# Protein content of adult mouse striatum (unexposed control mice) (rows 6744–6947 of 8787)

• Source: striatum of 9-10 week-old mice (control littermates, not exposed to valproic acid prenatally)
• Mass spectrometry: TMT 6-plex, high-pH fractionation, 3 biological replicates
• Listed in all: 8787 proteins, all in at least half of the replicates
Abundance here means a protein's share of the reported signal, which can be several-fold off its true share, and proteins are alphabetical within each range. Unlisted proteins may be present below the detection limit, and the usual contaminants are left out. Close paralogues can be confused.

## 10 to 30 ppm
• Aatf [Q9JKX4]
• Abcc5 [Q9R1X5]
• Abcg4 [Q91WA9]
• Adhfe1 [Q8R0N6]
• Adrb1 [P34971]
• Afap1l1 [Q8BZI0]
• Ajap1 [A2ALI5]
• Alg10b [Q3UGP8]
• Alyref2 [Q9JJW6]
• Amz2 [Q400C8]
• Ankrd46 [Q8BTZ5]
• Ankrd52 [Q8BTI7]
• Ano4 [Q8C5H1]
• Aoc3 [O70423]
• Arhgap31 [A6X8Z5]
• Arhgef25 [Q9CWR0]
• Asb1 [Q9WV74]
• Atr [Q9JKK8]
• B3GNT2 [Q9Z222]
• Bap1 [Q99PU7]
• Bche [Q03311]
• Bcl10 [Q9Z0H7]
• Bid [P70444]
• Bmal1 [Q9WTL8]
• Bmp2k [Q91Z96]
• Bmpr1b [P36898]
• Btbd1 [P58544]
• Ca11 [O70354]
• Caap1 [Q8VDY9]
• Cant1 [Q8VCF1]
• Ccnh [Q61458]
• Cd68 [P31996]
• Cdadc1 [Q8BMD5]
• Cdc123 [Q8CII2]
• Cdh20 [Q9Z0M3]
• Cebpz [P53569]
• Cetn3 [O35648]
• Clcn5 [Q9WVD4]
• Cluap1 [Q8R3P7]
• Cntnap5b [Q0V8T8]
• Cox4i2 [Q91W29]
• Ctdsp1 [P58466]
• Ctdspl [P58465]
• Cyp20a1 [Q8BKE6]
• D3Ertd751e [Q8BGN2]
• Dcp2 [Q9CYC6]
• Ddx31 [Q6NZQ2]
• Ddx54 [Q8K4L0]
• Dennd1b [Q3U1T9]
• Dhfr [P00375]
• Diablo [Q9JIQ3]
• Dimt1 [Q9D0D4]
• Dnajc28 [Q8VCE1]
• Emc6 [Q9CQW0]
• Emsy [Q8BMB0]
• Entpd6 [Q3U0P5]
• Ercc3 [P49135]
• Fam20c [Q5MJS3]
• Fam50a [Q9WV03]
• Fam89b [Q9QUI1]
• Fan1 [Q69ZT1]
• Fastkd1 [Q6DI86]
• Fbxw2 [Q60584]
• Fem1c [Q8CEF1]
• Fgfr2 [P21803]
• Fmn1 [Q05860]
• Foxj3 [Q8BUR3]
• Fras1 [Q80T14]
• Fundc1 [Q9DB70]
• Fut9 [O88819]
• Gabrg3 [P27681]
• Garem2 [Q6PAJ3]
• Gdpd2 [Q9ESM6]
• Gemin7 [Q9CWY4]
• Glce [Q9EPS3]
• Glra2 [Q7TNC8]
• Gnl2 [Q99LH1]
• Gnptab [Q69ZN6]
• Grpel2 [O88396]
• Gstt3 [Q99L20]
• Hectd2 [Q8CDU6]
• Hmgn1 [P18608]
• Ier3ip1 [Q9CR20]
• Ifit3 [Q64345]
• Ing1 [Q9QXV3]
• Jpt2 [Q6PGH2]
• Kcnc1 [P15388]
• Kcnj2 [P35561]
• Kcnq4 [Q9JK97]
• Kif16b [B1AVY7]
• Lgi4 [Q8K1S1]
• Lhfpl2 [Q8BGA2]
• Lipa [Q9Z0M5]
• Lmbrd1 [Q8K0B2]
• Lrtm2 [Q8BGX3]
• Lsm1 [Q8VC85]
• Mapk14 [P47811]
• Mea1 [Q64327]
• Mindy4 [Q3UQI9]
• Mocs2 [Q9Z223]
• Mrpl34 [Q99N91]
• Mrps14 [Q9CR88]
• Mtfmt [Q9D799]
• Mtrf1l [Q8BJU9]
• Myo16 [Q5DU14]
• Nacc2 [Q9DCM7]
• Nadk [P58058]
• Nfia [Q02780]
• Ngdn [Q9DB96]
• Nhlrc3 [Q8CCH2]
• Nifk [Q91VE6]
• Nsun4 [Q9CZ57]
• Ntan1 [Q64311]
• Ntrk1 [Q3UFB7]
• Nudt6 [Q8CH40]
• Oard1 [Q8R5F3]
• Ofd1 [Q80Z25]
• Oxld1 [Q9CR10]
• Patl1 [Q3TC46]
• Paxip1 [Q6NZQ4]
• Pcdhb14 [Q6PB90]
• Pcyt1b [Q811Q9]
• Pdgfra [P26618]
• Pecam1 [Q08481]
• Pex3 [Q9QXY9]
• Phospho2 [Q9D9M5]
• Pid1 [Q3UBG2]
• Plce1 [Q8K4S1]
• Pld5 [Q3UNN8]
• Plekha3 [Q9ERS4]
• Plekhh3 [Q8VCE9]
• Podxl2 [Q8CAE9]
• Ppcdc [Q8BZB2]
• Ppp1r11 [Q8K1L5]
• Ppp1r18 [Q8BQ30]
• Prcp [Q7TMR0]
• Prelid1 [Q8R107]
• Prkab1 [Q9R078]
• Rbfa [Q6P3B9]
• Rcan3 [Q9JKK0]
• Renbp [P82343]
• Rexo1 [Q7TT28]
• Rhobtb3 [Q9CTN4]
• Rnls [A7RDN6]
• Rrp1b [Q91YK2]
• S100a6 [P14069]
• Sac3d1 [A6H687]
• Scamp2 [Q9ERN0]
• Scd1 [P13516]
• Sdhaf1 [Q3U276]
• Secisbp2 [Q3U1C4]
• Sfxn2 [Q925N2]
• Sh3bp5 [Q9Z131]
• Siah1a [P61092]
• Sirt1 [Q923E4]
• Slc25a44 [Q8BGF9]
• Slc29a1 [Q9JIM1]
• Slc35b2 [Q91ZN5]
• Slc39a11 [Q8BWY7]
• Slc6a20a [Q8VDB9]
• Smad1 [P70340]
• Smdt1 [Q9DB10]
• Smug1 [Q6P5C5]
• Snrpd1 [P62315]
• Snrpf [P62307]
• Snx11 [Q91WL6]
• Snx29 [Q9D3S3]
• Sowahb [Q8BZW2]
• Sox10 [Q04888]
• Sox5 [P35710]
• Srsf12 [Q8C8K3]
• Stradb [Q8K4T3]
• Stx3 [Q64704]
• Supt7l [Q9CZV5]
• Taf5l [Q91WQ5]
• Tbc1d20 [Q9D9I4]
• Tef [Q9JLC6]
• Tgfb1i1 [Q62219]
• Thsd7b [Q6P4U0]
• Tia1 [P52912]
• Tm9sf1 [Q9DBU0]
• Tmem126b [Q9D1R1]
• Tmem230 [Q8CIB6]
• Tor1aip2 [Q8BYU6]
• Trmt112 [Q9DCG9]
• Trub2 [Q91WG3]
• Tspan13 [Q9D8C2]
• Tspan31 [Q9CQ88]
• Tut1 [Q8R3F9]
• Ubxn2a [Q99KJ0]
• Ugcg [O88693]
• Uqcc3 [Q8K2T4]
• Uqcc5 [Q8C1Q6]
• Uros [P51163]
• Usp21 [Q9QZL6]
• Usp30 [Q3UN04]
• Whrn [Q80VW5]
• Ypel5 [P62700]
• Zbtb20 [Q8K0L9]
• Zbtb8os [Q505B7]
• Zfpl1 [Q9DB43]
• Zftraf1 [P0DW87]
• Znf280c [Q6P3Y5]
• Zng1 [Q8VEH6]